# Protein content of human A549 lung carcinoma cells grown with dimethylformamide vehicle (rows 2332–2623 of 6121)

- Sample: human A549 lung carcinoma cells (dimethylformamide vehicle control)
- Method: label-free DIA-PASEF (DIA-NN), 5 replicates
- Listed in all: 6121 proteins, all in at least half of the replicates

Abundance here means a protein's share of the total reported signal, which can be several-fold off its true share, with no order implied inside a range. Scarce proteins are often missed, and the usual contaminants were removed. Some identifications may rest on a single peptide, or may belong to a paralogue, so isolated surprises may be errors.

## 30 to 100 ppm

| Gene | Protein id | Protein name |
| --- | --- | --- |
| ABCC3 | O15438 | ATP-binding cassette sub-family C member 3 |
| ABCG2 | Q9UNQ0 | Broad substrate specificity ATP-binding cassette transporter ABCG2 |
| ACADSB | P45954 | Short/branched chain specific acyl-CoA dehydrogenase, mitochondrial |
| ACOT8 | O14734 | Acyl-coenzyme A thioesterase 8 |
| ACSL4 | O60488 | Long-chain-fatty-acid--CoA ligase 4 |
| ACTR10 | Q9NZ32 | Actin-related protein 10 |
| ADK | P55263 | Adenosine kinase |
| AFAP1L2 | Q8N4X5 | Actin filament-associated protein 1-like 2 |
| AGTRAP | Q6RW13 | Type-1 angiotensin II receptor-associated protein |
| ALDH16A1 | Q8IZ83 | Aldehyde dehydrogenase family 16 member A1 |
| ALDH6A1 | Q02252 | Methylmalonate-semialdehyde/malonate-semialdehyde dehydrogenase [acylating], mitochondrial |
| ANKZF1 | Q9H8Y5 | tRNA endonuclease ANKZF1 |
| ANXA8L1 | Q5VT79 | Annexin A8-like protein 1 |
| APP | P05067 | Amyloid-beta precursor protein |
| APPL2 | Q8NEU8 | DCC-interacting protein 13-beta |
| ARFGAP1 | Q8N6T3 | ADP-ribosylation factor GTPase-activating protein 1 |
| ARHGAP17 | Q68EM7 | Rho GTPase-activating protein 17 |
| ARMCX3 | Q9UH62 | Armadillo repeat-containing X-linked protein 3 |
| ATAD3A | Q9NVI7 | ATPase family AAA domain-containing protein 3A |
| ATG16L1 | Q676U5 | Autophagy-related protein 16-1 |
| ATL3 | F5H6I7 | Atlastin GTPase 3 |
| ATOX1 | O00244 | Copper transport protein ATOX1 |
| ATP6V1C1 | P21283 | V-type proton ATPase subunit C 1 |
| BCS1L | Q9Y276 | Mitochondrial chaperone BCS1 |
| BTAF1 | O14981 | TATA-binding protein-associated factor 172 |
| CALD1 | E7EX44 | Caldesmon 1 |
| CAP2 | P40123 | Adenylyl cyclase-associated protein 2 |
| CAPG | P40121 | Macrophage-capping protein |
| CAT | P04040 | Catalase |
| CAVIN2 | O95810 | Caveolae-associated protein 2 |
| CBL | P22681 | E3 ubiquitin-protein ligase CBL |
| CBR3 | O75828 | Carbonyl reductase [NADPH] 3 |
| CCDC47 | Q96A33 | PAT complex subunit CCDC47 |
| CD2AP | Q9Y5K6 | CD2-associated protein |
| CD2BP2 | O95400 | CD2 antigen cytoplasmic tail-binding protein 2 |
| CDC23 | Q9UJX2 | Cell division cycle protein 23 homolog |
| CDCA2 | Q69YH5 | Cell division cycle-associated protein 2 |
| CDK11B | P21127 | Cyclin-dependent kinase 11B |
| CDK5RAP1 | Q96SZ6 | Mitochondrial tRNA methylthiotransferase CDK5RAP1 |
| CDK9 | P50750 | Cyclin-dependent kinase 9 |
| CEBPZ | Q03701 | CCAAT/enhancer-binding protein zeta |
| CETN2 | P41208 | Centrin-2 |
| CHMP1A | F5H875 | Charged multivesicular body protein 1A |
| CHORDC1 | Q9UHD1 | Cysteine and histidine-rich domain-containing protein 1 |
| CISD1 | Q9NZ45 | CDGSH iron-sulfur domain-containing protein 1 |
| CLDN1 | O95832 | Claudin-1 |
| CLTB | P09497 | Clathrin light chain B |
| CLTCL1 | P53675 | Clathrin heavy chain 2 |
| CNN2 | Q99439 | Calponin-2 |
| COA7 | Q96BR5 | Cytochrome c oxidase assembly factor 7 |
| COG7 | P83436 | Conserved oligomeric Golgi complex subunit 7 |
| COX17 | C9J8T6 | Cytochrome c oxidase copper chaperone COX17 |
| COX7A2L | O14548 | Cytochrome c oxidase subunit 7A2-like, mitochondrial |
| CPNE4 | Q96A23 | Copine-4 |
| CRADD | P78560 | Death domain-containing protein CRADD |
| CTBP1 | Q13363 | C-terminal-binding protein 1 |
| CTPS2 | Q9NRF8 | CTP synthase 2 |
| CTSA | P10619 | Lysosomal protective protein |
| CYC1 | P08574 | Cytochrome c1, heme protein, mitochondrial |
| CZIB | Q9NWV4 | CXXC motif containing zinc binding protein |
| DCAF7 | P61962 | DDB1- and CUL4-associated factor 7 |
| DCTD | P32321 | Deoxycytidylate deaminase |
| DDAH1 | O94760 | N(G),N(G)-dimethylarginine dimethylaminohydrolase 1 |
| DDX41 | Q9UJV9 | Probable ATP-dependent RNA helicase DDX41 |
| DENND4C | Q5VZ89 | DENN domain-containing protein 4C |
| DERL1 | Q9BUN8 | Derlin-1 |
| DNAJB11 | Q9UBS4 | DnaJ homolog subfamily B member 11 |
| DNTTIP2 | Q5QJE6 | Deoxynucleotidyltransferase terminal-interacting protein 2 |
| DOCK9 | Q9BZ29 | Dedicator of cytokinesis protein 9 |
| DPCD | Q9BVM2 | Protein DPCD |
| DPM1 | O60762 | Dolichol-phosphate mannosyltransferase subunit 1 |
| DPY30 | Q9C005 | Protein dpy-30 homolog |
| DUSP12 | Q9UNI6 | Dual specificity protein phosphatase 12 |
| EBNA1BP2 | H7C2Q8 | EBNA1 binding protein 2 |
| EDEM3 | Q9BZQ6 | ER degradation-enhancing alpha-mannosidase-like protein 3 |
| EDF1 | O60869 | Endothelial differentiation-related factor 1 |
| EIF2B5 | Q13144 | Translation initiation factor eIF2B subunit epsilon |
| EML2 | O95834 | Echinoderm microtubule-associated protein-like 2 |
| ENY2 | Q9NPA8 | Transcription and mRNA export factor ENY2 |
| EPHB2 | P29323 | Ephrin type-B receptor 2 |
| EPHX2 | P34913 | Bifunctional epoxide hydrolase 2 |
| EPS15 | P42566 | Epidermal growth factor receptor substrate 15 |
| ERCC6L | Q2NKX8 | DNA excision repair protein ERCC-6-like |
| ERG28 | Q9UKR5 | Ergosterol biosynthetic protein 28 homolog |
| EXOSC4 | Q9NPD3 | Exosome complex component RRP41 |
| EXOSC9 | Q06265 | Exosome complex component RRP45 |
| FAM107B | Q9H098 | Protein FAM107B |
| FAM136A | E7EQY1 | Protein FAM136A |
| FBXL18 | Q96ME1 | F-box/LRR-repeat protein 18 |
| FBXO17 | Q96EF6 | F-box only protein 17 |
| FCF1 | Q9Y324 | rRNA-processing protein FCF1 homolog |
| FERMT1 | Q9BQL6 | Fermitin family homolog 1 |
| FHL2 | Q14192 | Four and a half LIM domains protein 2 |
| FMC1 | Q96HJ9 | Protein FMC1 homolog |
| FPGT | O14772 | Fucose-1-phosphate guanylyltransferase |
| GABPA | Q06546 | GA-binding protein alpha chain |
| GAK | O14976 | Cyclin-G-associated kinase |
| GBF1 | Q92538 | Golgi-specific brefeldin A-resistance guanine nucleotide exchange factor 1 |
| GGCT | O75223 | Gamma-glutamylcyclotransferase |
| GLS | H7C201 | glutaminase |
| GNL2 | Q13823 | Nucleolar GTP-binding protein 2 |
| GNPTAB | Q3T906 | N-acetylglucosamine-1-phosphotransferase subunits alpha/beta |
| GON7 | Q9BXV9 | EKC/KEOPS complex subunit GON7 |
| GTF2E2 | P29084 | Transcription initiation factor IIE subunit beta |
| GUSB | P08236 | Beta-glucuronidase |
| HCCS | P53701 | Holocytochrome c-type synthase |
| HDDC2 | Q7Z4H3 | 5'-deoxynucleotidase HDDC2 |
| HEBP1 | Q9NRV9 | Heme-binding protein 1 |
| HFE | Q30201 | Hereditary hemochromatosis protein |
| HIC1 | Q14526 | Hypermethylated in cancer 1 protein |
| HLA-A | P04439 | HLA class I histocompatibility antigen, A alpha chain |
| HMGCS1 | Q01581 | Hydroxymethylglutaryl-CoA synthase, cytoplasmic |
| HRAS | P01112 | GTPase HRas |
| HSDL2 | Q6YN16 | Hydroxysteroid dehydrogenase-like protein 2 |
| HTT | P42858 | Huntingtin |
| IK | Q13123 | Protein Red |
| IMPA1 | P29218 | Inositol monophosphatase 1 |
| IPO8 | O15397 | Importin-8 |
| ITGA5 | P08648 | Integrin alpha-5 |
| ITGA8 | P53708 | Integrin alpha-8 |
| JAK1 | P23458 | Tyrosine-protein kinase JAK1 |
| KYAT3 | Q6YP21 | Kynurenine--oxoglutarate transaminase 3 |
| L2HGDH | Q9H9P8 | L-2-hydroxyglutarate dehydrogenase, mitochondrial |
| LGALS3 | P17931 | Galectin-3 |
| LGALS8 | O00214 | Galectin-8 |
| LHPP | Q9H008 | Phospholysine phosphohistidine inorganic pyrophosphate phosphatase |
| LIG4 | P49917 | DNA ligase 4 |
| LMAN1 | P49257 | Protein ERGIC-53 |
| LPIN1 | Q14693 | Phosphatidate phosphatase LPIN1 |
| LRBA | P50851 | Lipopolysaccharide-responsive and beige-like anchor protein |
| LRRC20 | Q8TCA0 | Leucine-rich repeat-containing protein 20 |
| LRWD1 | Q9UFC0 | Leucine-rich repeat and WD repeat-containing protein 1 |
| LSM5 | Q9Y4Y9 | U6 snRNA-associated Sm-like protein LSm5 |
| LSM7 | Q9UK45 | U6 snRNA-associated Sm-like protein LSm7 |
| LZIC | Q8WZA0 | Protein LZIC |
| MACROH2A2 | Q9P0M6 | Core histone macro-H2A.2 |
| MAD2L1 | Q13257 | Mitotic spindle assembly checkpoint protein MAD2A |
| MAGOHB | Q96A72 | Protein mago nashi homolog 2 |
| MAIP1 | Q8WWC4 | m-AAA protease-interacting protein 1, mitochondrial |
| MAP2K3 | P46734 | Dual specificity mitogen-activated protein kinase kinase 3 |
| MAPK9 | P45984 | Mitogen-activated protein kinase 9 |
| MAPRE2 | K7ERD8 | Microtubule associated protein RP/EB family member 2 |
| MARCKSL1 | P49006 | MARCKS-related protein |
| MELTF | P08582 | Melanotransferrin |
| MFF | A0A9L9PYL0 | Mitochondrial fission factor |
| MIPEP | Q99797 | Mitochondrial intermediate peptidase |
| MON2 | Q7Z3U7 | Protein MON2 homolog |
| MPZL1 | O95297 | Myelin protein zero-like protein 1 |
| MRC2 | Q9UBG0 | C-type mannose receptor 2 |
| MRPL21 | Q7Z2W9 | Large ribosomal subunit protein bL21m |
| MRPL28 | Q13084 | Large ribosomal subunit protein bL28m |
| MRPL38 | Q96DV4 | Large ribosomal subunit protein mL38 |
| MRPL9 | Q9BYD2 | Large ribosomal subunit protein bL9m |
| MRPS25 | P82663 | Small ribosomal subunit protein mS25 |
| MSH3 | P20585 | DNA mismatch repair protein Msh3 |
| MTCH1 | Q9NZJ7 | Mitochondrial carrier homolog 1 |
| MTHFD1L | Q6UB35 | Monofunctional C1-tetrahydrofolate synthase, mitochondrial |
| MTUS1 | Q9ULD2 | Microtubule-associated tumor suppressor 1 |
| MYO19 | Q96H55 | Unconventional myosin-XIX |
| NBAS | A2RRP1 | NBAS subunit of NRZ tethering complex |
| NDUFV2 | P19404 | NADH dehydrogenase [ubiquinone] flavoprotein 2, mitochondrial |
| NEDD8-MDP1 | E9PL57 | Magnesium-dependent phosphatase 1 |
| NF1 | P21359 | Neurofibromin |
| NFIB | A0A1B0GU97 | Nuclear factor 1 |
| NIN | Q8N4C6 | Ninein |
| NOL3 | O60936 | Nucleolar protein 3 |
| NOP14 | P78316 | Nucleolar protein 14 |
| NR0B1 | P51843 | Nuclear receptor subfamily 0 group B member 1 |
| NRDC | O43847 | Nardilysin |
| NRM | Q8IXM6 | Nurim |
| NUDCD2 | Q8WVJ2 | NudC domain-containing protein 2 |
| OCIAD2 | Q56VL3 | OCIA domain-containing protein 2 |
| ODR4 | Q5SWX8 | Protein odr-4 homolog |
| OGA | O60502 | Protein O-GlcNAcase |
| OGFR | Q9NZT2 | Opioid growth factor receptor |
| P4HA1 | P13674 | Prolyl 4-hydroxylase subunit alpha-1 |
| PAPSS1 | O43252 | Bifunctional 3'-phosphoadenosine 5'-phosphosulfate synthase 1 |
| PARP14 | Q460N5 | Protein mono-ADP-ribosyltransferase PARP14 |
| PCCA | P05165 | Propionyl-CoA carboxylase alpha chain, mitochondrial |
| PDCD10 | Q9BUL8 | Programmed cell death protein 10 |
| PDF | Q9HBH1 | Peptide deformylase, mitochondrial |
| PDS5A | Q29RF7 | Sister chromatid cohesion protein PDS5 homolog A |
| PFDN4 | E9PQY2 | Prefoldin subunit 4 |
| PGM3 | O95394 | Phosphoacetylglucosamine mutase |
| PICALM | Q13492 | Phosphatidylinositol-binding clathrin assembly protein |
| PIH1D1 | Q9NWS0 | PIH1 domain-containing protein 1 |
| PIP4K2A | P48426 | Phosphatidylinositol 5-phosphate 4-kinase type-2 alpha |
| PKN2 | Q16513 | Serine/threonine-protein kinase N2 |
| PLD2 | O14939 | Phospholipase D2 |
| PLOD1 | Q02809 | Procollagen-lysine,2-oxoglutarate 5-dioxygenase 1 |
| PLXNB2 | O15031 | Plexin-B2 |
| PMPCA | Q10713 | Mitochondrial-processing peptidase subunit alpha |
| PMPCB | O75439 | Mitochondrial-processing peptidase subunit beta |
| PMVK | Q15126 | Phosphomevalonate kinase |
| PNO1 | Q9NRX1 | RNA-binding protein PNO1 |
| POLR1A | O95602 | DNA-directed RNA polymerase I subunit RPA1 |
| POLR1C | O15160 | DNA-directed RNA polymerases I and III subunit RPAC1 |
| PON3 | Q15166 | Serum paraoxonase/lactonase 3 |
| PPIG | Q13427 | Peptidyl-prolyl cis-trans isomerase G |
| PPP1R14A | Q96A00 | Protein phosphatase 1 regulatory subunit 14A |
| PPP2R5E | Q16537 | Serine/threonine-protein phosphatase 2A 56 kDa regulatory subunit epsilon isoform |
| PPP5C | P53041 | Serine/threonine-protein phosphatase 5 |
| PPP6C | O00743 | Serine/threonine-protein phosphatase 6 catalytic subunit |
| PPP6R3 | Q5H9R7 | Serine/threonine-protein phosphatase 6 regulatory subunit 3 |
| PRPF3 | O43395 | U4/U6 small nuclear ribonucleoprotein Prp3 |
| PRPSAP1 | Q14558 | Phosphoribosyl pyrophosphate synthase-associated protein 1 |
| PSME3IP1 | Q9GZU8 | PSME3-interacting protein |
| PTCD3 | Q96EY7 | Small ribosomal subunit protein mS39 |
| PTPRF | P10586 | Receptor-type tyrosine-protein phosphatase F |
| PUM3 | Q15397 | Pumilio homolog 3 |
| PWP2 | Q15269 | Periodic tryptophan protein 2 homolog |
| QPCTL | Q9NXS2 | Glutaminyl-peptide cyclotransferase-like protein |
| RAB2A | P61019 | Ras-related protein Rab-2A |
| RAB3GAP1 | Q15042 | Rab3 GTPase-activating protein catalytic subunit |
| RAB5A | P20339 | Ras-related protein Rab-5A |
| RAB8A | P61006 | Ras-related protein Rab-8A |
| RANBP3 | Q9H6Z4 | Ran-binding protein 3 |
| RBM15 | Q96T37 | RNA-binding protein 15 |
| RFC5 | P40937 | Replication factor C subunit 5 |
| RHEB | Q15382 | GTP-binding protein Rheb |
| RIC8A | Q9NPQ8 | Chaperone Ric-8A |
| RNF20 | Q5VTR2 | E3 ubiquitin-protein ligase BRE1A |
| RPP38 | P78345 | Ribonuclease P protein subunit p38 |
| RRM2 | P31350 | Ribonucleoside-diphosphate reductase subunit M2 |
| RSF1 | Q96T23 | Remodeling and spacing factor 1 |
| RSRC2 | Q7L4I2 | Arginine/serine-rich coiled-coil protein 2 |
| RTCA | O00442 | RNA 3'-terminal phosphate cyclase |
| SACM1L | A0A9L9PXB9 | Phosphatidylinositol-3-phosphatase SAC1 |
| SAFB2 | Q14151 | Scaffold attachment factor B2 |
| SARS2 | Q9NP81 | Serine--tRNA ligase, mitochondrial |
| SDF2L1 | Q9HCN8 | Stromal cell-derived factor 2-like protein 1 |
| SEC63 | Q9UGP8 | Translocation protein SEC63 homolog |
| SF3B6 | Q9Y3B4 | Splicing factor 3B subunit 6 |
| SGTA | O43765 | Small glutamine-rich tetratricopeptide repeat-containing protein alpha |
| SHMT1 | P34896 | Serine hydroxymethyltransferase, cytosolic |
| SKIC2 | Q15477 | Superkiller complex protein 2 |
| SLC38A2 | Q96QD8 | Sodium-coupled neutral amino acid symporter 2 |
| SLC67A1 | Q96BI1 | Solute carrier family 67 member A1 |
| SMARCAD1 | Q9H4L7 | SWI/SNF-related matrix-associated actin-dependent regulator of chromatin subfamily A containing DEAD/H box 1 |
| SMC3 | Q9UQE7 | Structural maintenance of chromosomes protein 3 |
| SNX4 | O95219 | Sorting nexin-4 |
| SPC24 | Q8NBT2 | Kinetochore protein Spc24 |
| SPG11 | Q96JI7 | Spatacsin |
| SRPRB | Q9Y5M8 | Signal recognition particle receptor subunit beta |
| STAMBP | O95630 | STAM-binding protein |
| STUB1 | Q9UNE7 | E3 ubiquitin-protein ligase CHIP |
| STX10 | X6R2W0 | Syntaxin 10 |
| STX7 | O15400 | Syntaxin-7 |
| SUPT6H | Q7KZ85 | Transcription elongation factor SPT6 |
| SYBU | Q9NX95 | Syntabulin |
| TAP2 | X5CMH5 | Antigen peptide transporter 2 |
| TATDN1 | Q6P1N9 | Deoxyribonuclease TATDN1 |
| TBCE | Q15813 | Tubulin-specific chaperone E |
| TBL2 | Q9Y4P3 | Transducin beta-like protein 2 |
| TELO2 | Q9Y4R8 | Telomere length regulation protein TEL2 homolog |
| TES | Q9UGI8 | Testin |
| TGFB1I1 | O43294 | Transforming growth factor beta-1-induced transcript 1 protein |
| THOC1 | Q96FV9 | THO complex subunit 1 |
| THOC3 | Q96J01 | THO complex subunit 3 |
| TIMM22 | Q9Y584 | Mitochondrial import inner membrane translocase subunit Tim22 |
| TMED4 | Q7Z7H5 | Transmembrane emp24 domain-containing protein 4 |
| TMEM38B | Q9NVV0 | Trimeric intracellular cation channel type B |
| TOLLIP | Q9H0E2 | Toll-interacting protein |
| TPP2 | P29144 | Tripeptidyl-peptidase 2 |
| TRA2B | P62995 | Transformer-2 protein homolog beta |
| TRAF4 | Q9BUZ4 | TNF receptor-associated factor 4 |
| TRIAP1 | O43715 | TP53-regulated inhibitor of apoptosis 1 |
| TRIM24 | O15164 | Transcription intermediary factor 1-alpha |
| TRIP4 | Q15650 | Activating signal cointegrator 1 |
| TSNAX | Q99598 | Translin-associated protein X |
| TSPAN14 | Q8NG11 | Tetraspanin-14 |
| TSPYL5 | Q86VY4 | Testis-specific Y-encoded-like protein 5 |
| TTC1 | Q99614 | Tetratricopeptide repeat protein 1 |
| TXN2 | Q99757 | Thioredoxin, mitochondrial |
| UBA3 | Q8TBC4 | NEDD8-activating enzyme E1 catalytic subunit |
| UBE2R2 | Q712K3 | Ubiquitin-conjugating enzyme E2 R2 |
| UBE4B | O95155 | Ubiquitin conjugation factor E4 B |
| UBL4A | P11441 | Ubiquitin-like protein 4A |
| UCK2 | Q9BZX2 | Uridine-cytidine kinase 2 |
| UFL1 | O94874 | E3 UFM1-protein ligase 1 |
| UIMC1 | Q96RL1 | BRCA1-A complex subunit RAP80 |
| UROD | P06132 | Uroporphyrinogen decarboxylase |
| USP16 | Q9Y5T5 | Ubiquitin carboxyl-terminal hydrolase 16 |
| USP34 | Q70CQ2 | Ubiquitin carboxyl-terminal hydrolase 34 |
| VAPA | Q9P0L0 | Vesicle-associated membrane protein-associated protein A |
| VPS52 | Q8N1B4 | Vacuolar protein sorting-associated protein 52 homolog |
| VRK1 | A0A7P0Z445 | Serine/threonine-protein kinase VRK1 |
| WDFY3 | Q8IZQ1 | WD repeat and FYVE domain-containing protein 3 |
| XPO4 | Q9C0E2 | Exportin-4 |
| XRN1 | Q8IZH2 | 5'-3' exoribonuclease 1 |
| ZC3HC1 | Q86WB0 | Zinc finger C3HC-type protein 1 |
| ZFR | Q96KR1 | Zinc finger RNA-binding protein |